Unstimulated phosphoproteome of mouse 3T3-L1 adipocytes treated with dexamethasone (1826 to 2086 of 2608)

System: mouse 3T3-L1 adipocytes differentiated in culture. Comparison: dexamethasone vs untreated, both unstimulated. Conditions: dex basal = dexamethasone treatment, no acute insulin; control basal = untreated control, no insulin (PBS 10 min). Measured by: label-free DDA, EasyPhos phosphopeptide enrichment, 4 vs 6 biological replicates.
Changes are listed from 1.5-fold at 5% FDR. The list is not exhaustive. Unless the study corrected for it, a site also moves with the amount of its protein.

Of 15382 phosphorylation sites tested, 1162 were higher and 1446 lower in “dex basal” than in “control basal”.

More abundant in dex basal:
Gene	Residue	Accession	Description	Factor
Fsaf1	S7	Q8CIL4	40S small subunit processome assembly factor 1	1.8-fold
Tsc22d2	S587	E9Q7M2	TSC22 domain family protein 2	1.8-fold
Fam110c	S350	Q8VE94	Protein FAM110C	1.8-fold
Ncbp3	S563	Q8BZR9	Nuclear cap-binding protein subunit 3	1.8-fold
Bcl10	S138	Q9Z0H7	B-cell lymphoma/leukemia 10	1.8-fold
Hdgfl2	S454	Q3UMU9	Hepatoma-derived growth factor-related protein 2	1.8-fold
Trak1	S716	Q6PD31	Trafficking kinesin-binding protein 1	1.8-fold
Zkscan3	S223	Q91VW9	Zinc finger protein with KRAB and SCAN domains 3	1.8-fold
Bbx	S242	Q8VBW5	HMG box transcription factor BBX	1.7-fold
Cwc22	S831	Q8C5N3	Pre-mRNA-splicing factor CWC22 homolog	1.7-fold
Znf263	S315	Q8CF60	Zinc finger protein 263	1.7-fold
Ybx1	Y206	P62960	Y-box-binding protein 1	1.7-fold
Tmcc1	S410	Q69ZZ6	Transmembrane and coiled-coil domains protein 1	1.7-fold
Ranbp9	S421	P69566	Ran-binding protein 9	1.7-fold
Pnn	S66	O35691	Pinin	1.7-fold
Bcl7b	S148	Q921K9	B-cell CLL/lymphoma 7 protein family member B	1.7-fold
Rnf187	S200	Q8BFX1	E3 ubiquitin-protein ligase RNF187	1.7-fold
Pcm1	S1228	Q9R0L6	Pericentriolar material 1 protein	1.7-fold
Mdh2	S51	P08249	Malate dehydrogenase, mitochondrial	1.7-fold
Amotl1	S820	Q9D4H4	Angiomotin-like protein 1	1.7-fold
Fosl2	S200	P47930	Fos-related antigen 2	1.7-fold
Bcl9l	S1475	Q67FY2	B-cell CLL/lymphoma 9-like protein	1.7-fold
Prkar2a	S96	P12367	cAMP-dependent protein kinase type II-alpha regulatory subunit	1.7-fold
Vim	S430	P20152	Vimentin	1.7-fold
Cycs	S48	P62897	Cytochrome c, somatic	1.7-fold
Akap8	S453	Q9DBR0	A-kinase anchor protein 8	1.7-fold
Zc3h11a	S289	Q6NZF1	Zinc finger CCCH domain-containing protein 11A	1.7-fold
Bcl2l13	S35	P59017	Bcl-2-like protein 13	1.7-fold
Pnisr	S290	A2AJT4	Arginine/serine-rich protein PNISR	1.7-fold
Atrx	S801	Q61687	Transcriptional regulator ATRX	1.7-fold
Brwd1	S1830	Q921C3	Bromodomain and WD repeat-containing protein 1	1.7-fold
Fam13a	S287	Q8BGI4	Protein FAM13A	1.7-fold
Bclaf1	S494	Q8K019	Bcl-2-associated transcription factor 1	1.7-fold
Ccdc86	S253	Q9JJ89	Coiled-coil domain-containing protein 86	1.7-fold
Lpin1	S261	Q91ZP3	Phosphatidate phosphatase LPIN1	1.7-fold
Cep170	S443	Q6A065	Centrosomal protein of 170 kDa	1.7-fold
Nup153	S335	E9Q3G8	Nuclear pore complex protein Nup153	1.7-fold
Fnbp1	S299	Q80TY0	Formin-binding protein 1	1.7-fold
Agap1	S840	Q8BXK8	Arf-GAP with GTPase, ANK repeat and PH domain-containing protein 1	1.7-fold
Slirp	S105	Q9D8T7	SRA stem-loop-interacting RNA-binding protein, mitochondrial	1.7-fold
Ice1	S676	E9Q286	Little elongation complex subunit 1	1.7-fold
Cep350	S2221	E9Q309	Centrosome-associated protein 350	1.7-fold
Srrm2	S1647	Q8BTI8	Serine/arginine repetitive matrix protein 2	1.7-fold
Tns3	S934	Q5SSZ5	Tensin-3	1.7-fold
Mllt10	S688	O54826	Protein AF-10	1.7-fold
Evi5	S689	P97366	Ecotropic viral integration site 5 protein	1.7-fold
Med1	S1209	Q925J9	Mediator of RNA polymerase II transcription subunit 1	1.7-fold
Gpatch8	S1179	A2A6A1	G patch domain-containing protein 8	1.7-fold
Tbc1d4	S348	Q8BYJ6	TBC1 domain family member 4	1.7-fold
Map3k2	S153	Q61083	Mitogen-activated protein kinase kinase kinase 2	1.7-fold
Fnbp1l	S295	Q8K012	Formin-binding protein 1-like	1.7-fold
Mia2	S1240	Q91ZV0	Melanoma inhibitory activity protein 2	1.7-fold
Cavin1	S38	O54724	Caveolae-associated protein 1	1.7-fold
Ppp1r2	S123	Q9DCL8	Protein phosphatase inhibitor 2	1.7-fold
Phldb1	S405	Q6PDH0	Pleckstrin homology-like domain family B member 1	1.7-fold
Pcnt	S1437	P48725	Pericentrin	1.7-fold
Golgb1	S1792	E9PVZ8	Golgin B1	1.7-fold
Srrm1	S793	Q52KI8	Serine/arginine repetitive matrix protein 1	1.7-fold
Cavin1	T40	O54724	Caveolae-associated protein 1	1.7-fold
Son	S94	Q9QX47	Protein SON	1.7-fold
Srrm2	S1650	Q8BTI8	Serine/arginine repetitive matrix protein 2	1.7-fold
Cyb5b	S16	Q9CQX2	Cytochrome b5 type B	1.7-fold
Ints12	S127	Q9D168	Integrator complex subunit 12	1.7-fold
Mitf	S414	Q08874	Microphthalmia-associated transcription factor	1.7-fold
Dbt	T162	P53395	Lipoamide acyltransferase component of branched-chain alpha-keto acid dehydrogenase complex, mitochondrial	1.7-fold
Ppp1r2	S122	Q9DCL8	Protein phosphatase inhibitor 2	1.7-fold
Irs2	S604	P81122	Insulin receptor substrate 2	1.7-fold
Pdcd4	S457	Q61823	Programmed cell death protein 4	1.7-fold
Znf263	S180	Q8CF60	Zinc finger protein 263	1.7-fold
Ccs	S267	Q9WU84	Copper chaperone for superoxide dismutase	1.7-fold
Hsf1	S303 and/or S307	P38532	Heat shock factor protein 1	1.7-fold
Ppargc1b	S145	Q8VHJ7	Peroxisome proliferator-activated receptor gamma coactivator 1-beta	1.7-fold
Arhgdia	S34	Q99PT1	Rho GDP-dissociation inhibitor 1	1.7-fold
Plekhg5	S234	Q66T02	Pleckstrin homology domain-containing family G member 5	1.7-fold
Cgnl1	S262	Q6AW69	Cingulin-like protein 1	1.7-fold
Rmdn3	S46	Q3UJU9	Regulator of microtubule dynamics protein 3	1.7-fold
Srsf7	S192 and/or S194 and/or S196	Q8BL97	Serine/arginine-rich splicing factor 7	1.7-fold
Acin1	S482	Q9JIX8	Apoptotic chromatin condensation inducer in the nucleus	1.7-fold
Bclaf1	T400	Q8K019	Bcl-2-associated transcription factor 1	1.7-fold
Zc3h4	S159	Q6ZPZ3	Zinc finger CCCH domain-containing protein 4	1.7-fold
Nol8	S306	Q3UHX0	Nucleolar protein 8	1.7-fold
Casc3	S263	Q8K3W3	Protein CASC3	1.7-fold
Pygo2	T268	Q80V76	Pygopus 2	1.7-fold
Bud13	S248	Q8R149	BUD13 homolog	1.7-fold
Hdgfl2	S366 and/or S367	Q3UMU9	Hepatoma-derived growth factor-related protein 2	1.7-fold
Cobll1	S551	Q3UMF0	Cordon-bleu protein-like 1	1.7-fold
Cavin2	S37	Q63918	Caveolae-associated protein 2	1.7-fold
Ifngr1	T373	P15261	Interferon gamma receptor 1	1.7-fold
Pgrmc1	S54	O55022	Membrane-associated progesterone receptor component 1	1.7-fold
Etv6	T31	P97360	Transcription factor ETV6	1.7-fold
Dlc1	S89	Q9R0Z9	Rho GTPase-activating protein 7	1.7-fold
Cep135	S1130	Q6P5D4	Centrosomal protein of 135 kDa	1.7-fold
Tpr	S2141	F6ZDS4	Nucleoprotein TPR	1.7-fold
Mlx	S52	O08609	Max-like protein X	1.7-fold
Kmt2d	S2597	Q6PDK2	Histone-lysine N-methyltransferase 2D	1.7-fold
Golgb1	S548	E9PVZ8	Golgin B1	1.7-fold
Nelfe	S51	P19426	Negative elongation factor E	1.7-fold
Inf2	T1203	Q0GNC1	Inverted formin-2	1.7-fold
Lgals1	S30	P16045	Galectin-1	1.7-fold
Naa10	S209	Q9QY36	N-alpha-acetyltransferase 10	1.7-fold
Chd9	S549	Q8BYH8	Chromodomain-helicase-DNA-binding protein 9	1.7-fold
Nherf1	S297	P70441	Na(+)/H(+) exchange regulatory cofactor NHE-RF1	1.7-fold
Srrm2	S1866	Q8BTI8	Serine/arginine repetitive matrix protein 2	1.7-fold
Prkaa1	S496	Q5EG47	5'-AMP-activated protein kinase catalytic subunit alpha-1	1.7-fold
Tacc2	S510	Q9JJG0	Transforming acidic coiled-coil-containing protein 2	1.7-fold
Zdhhc5	S398	Q8VDZ4	Palmitoyltransferase ZDHHC5	1.7-fold
Bbx	S811	Q8VBW5	HMG box transcription factor BBX	1.7-fold
Tacc2	S514	Q9JJG0	Transforming acidic coiled-coil-containing protein 2	1.7-fold
Zkscan1	S13	Q8BGS3	Zinc finger protein with KRAB and SCAN domains 1	1.7-fold
Zc3h13	S242	E9Q784	Zinc finger CCCH domain-containing protein 13	1.7-fold
Ahnak	S385	E9Q616	AHNAK nucleoprotein	1.7-fold
Mrtfa	T488	Q8K4J6	Myocardin-related transcription factor A	1.7-fold
Klc4	S565	Q9DBS5	Kinesin light chain 4	1.7-fold
Mff	S129	Q6PCP5	Mitochondrial fission factor	1.7-fold
Pwwp3b	S128	Q4VA55	PWWP domain-containing DNA repair factor 3B	1.6-fold
Thumpd1	S86 and/or S88	Q99J36	THUMP domain-containing protein 1	1.6-fold
Son	S1728	Q9QX47	Protein SON	1.6-fold
Irs2	S1165	P81122	Insulin receptor substrate 2	1.6-fold
Cavin1	S21	O54724	Caveolae-associated protein 1	1.6-fold
Dab2	S401	P98078	Disabled homolog 2	1.6-fold
Nolc1	S701	E9Q5C9	Nucleolar and coiled-body phosphoprotein 1	1.6-fold
Ncbp3	S495	Q8BZR9	Nuclear cap-binding protein subunit 3	1.6-fold
Lsm14a	S216	Q8K2F8	Protein LSM14 homolog A	1.6-fold
Nfil3	S301	O08750	Nuclear factor interleukin-3-regulated protein	1.6-fold
Cdkn1a	S78	P39689	Cyclin-dependent kinase inhibitor 1	1.6-fold
Vim	S409	P20152	Vimentin	1.6-fold
Fcho2	S487	Q3UQN2	F-BAR domain only protein 2	1.6-fold
Fcho2	T491	Q3UQN2	F-BAR domain only protein 2	1.6-fold
Ncl	T84	P09405	Nucleolin	1.6-fold
Fam83h	S970	Q148V8	Protein FAM83H	1.6-fold
Pacsin3	S276	Q99JB8	Protein kinase C and casein kinase II substrate protein 3	1.6-fold

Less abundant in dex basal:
Gene	Site	Accession	Description	Factor
Tgoln1	S28	Q62313	Trans-Golgi network integral membrane protein 1	2-fold
Irs2	S388	P81122	Insulin receptor substrate 2	2-fold
Ptpn23	T1187	Q6PB44	Tyrosine-protein phosphatase non-receptor type 23	2-fold
Gramd1b	S274	Q80TI0	Protein Aster-B	2-fold
Ralgapa2	S362	A3KGS3	Ral GTPase-activating protein subunit alpha-2	2-fold
Fasn	S2201	P19096	Fatty acid synthase	2-fold
Ube2h	S3 and/or S5	P62257	Ubiquitin-conjugating enzyme E2 H	2-fold
Ppip5k1	T958	A2ARP1	Inositol hexakisphosphate and diphosphoinositol-pentakisphosphate kinase 1	2-fold
Gys1	S652	Q9Z1E4	Glycogen [starch] synthase, muscle	2-fold
Map1a	S667	Q9QYR6	Microtubule-associated protein 1A	2-fold
Ptch1	S1183	Q61115	Protein patched homolog 1	2-fold
Farp1	S892	F8VPU2	FERM, ARHGEF and pleckstrin domain-containing protein 1	2-fold
Slc16a1	S210	P53986	Monocarboxylate transporter 1	2-fold
Ppfia1	S775	B2RXQ2	Ppfia1 protein	2-fold
Pitpnm1	S621	O35954	Membrane-associated phosphatidylinositol transfer protein 1	2-fold
Osbpl11	S186	Q8CI95	Oxysterol-binding protein-related protein 11	2-fold
Tp53bp1	T1669	P70399	TP53-binding protein 1	2-fold
Acsl1	T280	P41216	Long-chain-fatty-acid--CoA ligase 1	2-fold
Inpp5e	S245	Q9JII1	Phosphatidylinositol polyphosphate 5-phosphatase type IV	2-fold
Usp47	S832	Q8BY87	Ubiquitin carboxyl-terminal hydrolase 47	2-fold
Calcoco1	S208	Q8CGU1	Calcium-binding and coiled-coil domain-containing protein 1	2-fold
Ubr4	S2719	A2AN08	E3 ubiquitin-protein ligase UBR4	2-fold
Map1a	S1789	Q9QYR6	Microtubule-associated protein 1A	2-fold
Pdzd8	S532	B9EJ80	PDZ domain-containing protein 8	2-fold
Sipa1l2	S1488	Q80TE4	Signal-induced proliferation-associated 1-like protein 2	2-fold
Vcl	S579	Q64727	Vinculin	2-fold
Hs1bp3	S3	Q3TC93	HCLS1-binding protein 3	2-fold
Birc6	S593	O88738	Dual E2 ubiquitin-conjugating enzyme/E3 ubiquitin-protein ligase BIRC6	2-fold
Asap1	S854	Q9QWY8	Arf-GAP with SH3 domain, ANK repeat and PH domain-containing protein 1	2-fold
Mark3	S469	Q03141	MAP/microtubule affinity-regulating kinase 3	2-fold
Aff3	S782	P51827	AF4/FMR2 family member 3	2-fold
Eepd1	S102	Q3TGW2	Endonuclease/exonuclease/phosphatase family domain-containing protein 1	2-fold
Ehbp1	S335	Q69ZW3	EH domain-binding protein 1	2-fold
Map4k4	S795	P97820	Mitogen-activated protein kinase kinase kinase kinase 4	2-fold
Bltp3b	S890	A2RSJ4	Bridge-like lipid transfer protein family member 3B	2-fold
Map1a	S319 and/or S322	Q9QYR6	Microtubule-associated protein 1A	2-fold
Ccnyl1	S118	D3YUJ3	Cyclin-Y-like protein 1	2-fold
Zfyve26	S1883	Q5DU37	Zinc finger FYVE domain-containing protein 26	2-fold
Lrrk2	S935	Q5S006	Leucine-rich repeat serine/threonine-protein kinase 2	2-fold
Pdzd2	S1985	E9Q1M1	PDZ domain-containing protein 2	2-fold
Atp2b1	S1178	G5E829	Plasma membrane calcium-transporting ATPase 1	2-fold
Nav3	S275	Q80TN7	Neuron navigator 3	2-fold
Plec	S1443	Q9QXS1	Plectin	2-fold
Septin2	S354	P42208	Septin-2	2-fold
Mta3	S516	Q924K8	Metastasis-associated protein MTA3	2-fold
Glg1	S710	Q61543	Golgi apparatus protein 1	2-fold
Sipa1l3	S1358	G3X9J0	Signal-induced proliferation-associated 1-like protein 3	2-fold
Txnrd3	S16	Q99MD6	Thioredoxin reductase 3	2-fold
Relch	S422	Q148V7	RAB11-binding protein RELCH	2-fold
Znf608	S1452	Q56A10	Zinc finger protein 608	2-fold
Wdr59	S564	Q8C0M0	GATOR2 complex protein WDR59	2-fold
Akap12	S613	Q9WTQ5	A-kinase anchor protein 12	2-fold
Fchsd2	S644	Q3USJ8	F-BAR and double SH3 domains protein 2	2-fold
Slc4a4	S1029	O88343	Electrogenic sodium bicarbonate cotransporter 1	2-fold
Trip12	S1049	G5E870	E3 ubiquitin-protein ligase TRIP12	2-fold
Acacb	S190	E9Q4Z2	Acetyl-CoA carboxylase 2	2-fold
Clip2	S295	Q9Z0H8	CAP-Gly domain-containing linker protein 2	2-fold
Wtip	S29	Q7TQJ8	Wilms tumor protein 1-interacting protein	2-fold
Braf	S348	P28028	Serine/threonine-protein kinase B-raf	2-fold
Rtn4	S145	Q99P72	Reticulon-4	2-fold
Ralgapa1	S859	Q6GYP7	Ral GTPase-activating protein subunit alpha-1	2-fold
Tex2	S169	Q6ZPJ0	Testis-expressed protein 2	2-fold
Mybbp1a	S1164	Q7TPV4	Myb-binding protein 1A	2-fold
Arhgef10	S34	Q8C033	Rho guanine nucleotide exchange factor 10	1.9-fold
Mta3	S427	Q924K8	Metastasis-associated protein MTA3	1.9-fold
Txnrd3	S6	Q99MD6	Thioredoxin reductase 3	1.9-fold
Usp9x	S1609	P70398	Ubiquitin carboxyl-terminal hydrolase 9X	1.9-fold
Stt3b	S495 and/or S496	Q3TDQ1	Dolichyl-diphosphooligosaccharide--protein glycosyltransferase subunit STT3B	1.9-fold
Edc4	S745	Q3UJB9	Enhancer of mRNA-decapping protein 4	1.9-fold
Pabir2	S115	Q6NZE7	PABIR family member 2	1.9-fold
Fyco1	T372	Q8VDC1	FYVE and coiled-coil domain-containing protein 1	1.9-fold
Strip1	S335	Q8C079	Striatin-interacting protein 1	1.9-fold
Phldb2	S486	Q8K1N2	Pleckstrin homology-like domain family B member 2	1.9-fold
Mtss2	S419	Q6P9S0	Protein MTSS 2	1.9-fold
Gfpt1	S259	P47856	Glutamine--fructose-6-phosphate aminotransferase [isomerizing] 1	1.9-fold
Ppp2r3a	S154	B2RXC8	3222402P14Rik protein	1.9-fold
Deptor	S235	Q570Y9	DEP domain-containing mTOR-interacting protein	1.9-fold
Phldb2	S510	Q8K1N2	Pleckstrin homology-like domain family B member 2	1.9-fold
Kank2	T14 and/or S19	Q8BX02	KN motif and ankyrin repeat domain-containing protein 2	1.9-fold
Cds2	S32	Q99L43	Phosphatidate cytidylyltransferase 2	1.9-fold
Prrx1	S21	P63013	Paired mesoderm homeobox protein 1	1.9-fold
Gtf3c1	S1068	Q8K284	General transcription factor 3C polypeptide 1	1.9-fold
Cdk13	T1225	Q69ZA1	Cyclin-dependent kinase 13	1.9-fold
Epb41l2	S86	O70318	Band 4.1-like protein 2	1.9-fold
Slc12a7	T973	Q9WVL3	Solute carrier family 12 member 7	1.9-fold
Msn	S576	P26041	Moesin	1.9-fold
Pitpnm1	S593	O35954	Membrane-associated phosphatidylinositol transfer protein 1	1.9-fold
Dab2ip	S978	Q3UHC7	Disabled homolog 2-interacting protein	1.9-fold
Syvn1	S608	Q9DBY1	E3 ubiquitin-protein ligase synoviolin	1.9-fold
Asap1	S732	Q9QWY8	Arf-GAP with SH3 domain, ANK repeat and PH domain-containing protein 1	1.9-fold
Slc4a7	S89	Q8BTY2	Sodium bicarbonate cotransporter 3	1.9-fold
Clasp1	S794	Q80TV8	CLIP-associating protein 1	1.9-fold
Fchsd2	S646	Q3USJ8	F-BAR and double SH3 domains protein 2	1.9-fold
Gcc2	S14 and/or T16	Q8CHG3	GRIP and coiled-coil domain-containing protein 2	1.9-fold
Trak1	T192	Q6PD31	Trafficking kinesin-binding protein 1	1.9-fold
Cds2	T40	Q99L43	Phosphatidate cytidylyltransferase 2	1.9-fold
Sec62	T375	Q8BU14	Translocation protein SEC62	1.9-fold
Uvrag	S497	Q8K245	UV radiation resistance-associated protein	1.9-fold
Kdm2b	S952	Q6P1G2	Lysine-specific demethylase 2B	1.9-fold
Zfyve26	S605	Q5DU37	Zinc finger FYVE domain-containing protein 26	1.9-fold
Hexim1	S52	Q8R409	Protein HEXIM1	1.9-fold
Filip1l	Y1068	Q6P6L0	Filamin A-interacting protein 1-like	1.9-fold
Slc12a7	S50	Q9WVL3	Solute carrier family 12 member 7	1.9-fold
Kdm2b	S948	Q6P1G2	Lysine-specific demethylase 2B	1.9-fold
Usp20	T378	Q8C6M1	Ubiquitin carboxyl-terminal hydrolase 20	1.9-fold
Eif4g2	S394	Q62448	Eukaryotic translation initiation factor 4 gamma 2	1.9-fold
Map1a	S1062	Q9QYR6	Microtubule-associated protein 1A	1.9-fold
Ddx24	S288	Q9ESV0	ATP-dependent RNA helicase DDX24	1.9-fold
Nfix	S265	P70257	Nuclear factor 1 X-type	1.9-fold
Rtkn	S220	Q8C6B2	Rhotekin	1.9-fold
Rai1	S1332	Q61818	Retinoic acid-induced protein 1	1.9-fold
Abca2	T2411	P41234	ATP-binding cassette sub-family A member 2	1.9-fold
Flna	S1084	Q8BTM8	Filamin-A	1.9-fold
Atp2b1	S1182	G5E829	Plasma membrane calcium-transporting ATPase 1	1.9-fold
Nab2	S6	Q61127	NGFI-A-binding protein 2	1.9-fold
Wfs1	S32	P56695	Wolframin	1.9-fold
Tbc1d10b	S664	Q8BHL3	TBC1 domain family member 10B	1.9-fold
Srpk1	S311	O70551	SRSF protein kinase 1	1.9-fold
Yipf6	S7	Q8BR70	Protein YIPF6	1.9-fold
Afap1	S549	Q80YS6	Actin filament-associated protein 1	1.9-fold
Anapc1	S688	P53995	Anaphase-promoting complex subunit 1	1.9-fold
Slc16a1	S213	P53986	Monocarboxylate transporter 1	1.9-fold
Pitpnm1	S300	O35954	Membrane-associated phosphatidylinositol transfer protein 1	1.9-fold
Arid1b	S1567	E9Q4N7	AT-rich interactive domain-containing protein 1B	1.9-fold
Fndc3a	S203 and/or S207	Q8BX90	Fibronectin type-III domain-containing protein 3A	1.9-fold
Sipa1l2	S1461	Q80TE4	Signal-induced proliferation-associated 1-like protein 2	1.9-fold
Ccdc88a	S1588	Q5SNZ0	Girdin	1.9-fold
Wdr44	S563	Q6NVE8	WD repeat-containing protein 44	1.9-fold
Trim56	S454	Q80VI1	E3 ubiquitin-protein ligase TRIM56	1.9-fold
Pde3b	S296	Q61409	cGMP-inhibited 3',5'-cyclic phosphodiesterase 3B	1.9-fold